**TG 16:0_17:0_18:0**

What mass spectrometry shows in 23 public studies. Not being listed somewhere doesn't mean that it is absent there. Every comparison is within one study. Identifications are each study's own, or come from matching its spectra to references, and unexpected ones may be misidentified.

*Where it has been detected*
• blood plasma (Mus musculus); 3 studies
• blood plasma (Homo sapiens); 2 studies
• MIA PaCa-2 cells (Homo sapiens); 2 studies
• basal ganglia (Mus musculus); 2 studies
• cerebellum (Mus musculus); 2 studies
• cerebral cortex (Mus musculus); 2 studies
• hippocampus (Mus musculus); 2 studies
• hypothalamus (Mus musculus); 2 studies
• medulla (Mus musculus); 2 studies
• midbrain (Mus musculus); 2 studies
• olfactory bulb (Mus musculus); 2 studies
• pons (Mus musculus); 2 studies
• thalamus (Mus musculus); 2 studies
• liver (Mus musculus); 2 studies
• Abram cells (Canis lupus familiaris); 1 study
• Angus cells (Canis lupus familiaris); 1 study
• Bliley cells (Canis lupus familiaris); 1 study
• C2 cells (Canis lupus familiaris); 1 study
• CML10C2 cells (Canis lupus familiaris); 1 study
• CML6M cells (Canis lupus familiaris); 1 study
• CMT12 cells (Canis lupus familiaris); 1 study
• CMT27 cells (Canis lupus familiaris); 1 study
• CTAC cells (Canis lupus familiaris); 1 study
• Cindy-HSA cells (Canis lupus familiaris); 1 study
• D17 cells (Canis lupus familiaris); 1 study
• DH82 cells (Canis lupus familiaris); 1 study
• Den-HSA cells (Canis lupus familiaris); 1 study
• Gracie cells (Canis lupus familiaris); 1 study
• HMPOS cells (Canis lupus familiaris); 1 study
• Jones cells (Canis lupus familiaris); 1 study
• Kinsey cells (Canis lupus familiaris); 1 study
• Moresco cells (Canis lupus familiaris); 1 study
• Nike cells (Canis lupus familiaris); 1 study
• OS24 cells (Canis lupus familiaris); 1 study
• OSA8 cells (Canis lupus familiaris); 1 study
• PARKS cells (Canis lupus familiaris); 1 study
• SB cells (Canis lupus familiaris); 1 study
• STSA-1 cells (Canis lupus familiaris); 1 study
• Tyler1 cells (Canis lupus familiaris); 1 study
• Tyler2 cells (Canis lupus familiaris); 1 study
• Yamane cells (Canis lupus familiaris); 1 study
• skeletal muscle (Danio rerio); 1 study
• whole body (Haemonchus contortus); 1 study
• bone (Homo sapiens); 1 study
• blood serum (Homo sapiens); 1 study
• PANC-1 cells (Homo sapiens); 1 study
• white adipose tissue (Homo sapiens); 1 study
• adrenal gland (Mus musculus); 1 study
• brown adipose tissue (Mus musculus); 1 study
• kidney (Mus musculus); 1 study
• small intestine (Mus musculus); 1 study
• testis (Mus musculus); 1 study
• white adipose tissue (Mus musculus); 1 study
• heart (Mus musculus); 1 study
• lung airways (Mus musculus); 1 study
• pancreatic tumor cancer cells (Mus musculus); 1 study
• perigonadal white adipose tissue (Mus musculus); 1 study
• brain (Mus musculus); 1 study
• blood plasma (Rattus norvegicus); 1 study

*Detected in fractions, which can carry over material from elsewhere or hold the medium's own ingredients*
• endothelial cells, extracellular vesicles (Mus musculus); 1 study
• blood plasma, lipoprotein fractions (Mus musculus); 1 study

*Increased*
• blood plasma of rats fed a low-fat control diet | after meal vs before meal, control low-fat diet | 2.3x (n=10)
• blood plasma of rats fed a high-fat diet vs blood plasma of rats fed a low-fat control diet | high-fat diet vs low-fat control diet, before meal | 4x (n=10)
• blood plasma of rats fed a high-fat diet vs blood plasma of rats fed a low-fat control diet | high-fat diet vs low-fat control diet, after meal | 1.7x (n=10)
• perigonadal white adipose tissue of adult mice | adipocyte-specific HSL knockout vs control | 1.6x (n=4)

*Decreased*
• adipose tissue of wild-caught male Mozambique tilapia from Loskop Dam | pansteatitis vs healthy, in males | 4.7x (n=9)
• brown adipose tissue of 8-10 week old male C57BL/6J mice | Fads2 knockout vs wild type | 2.7x (n=3)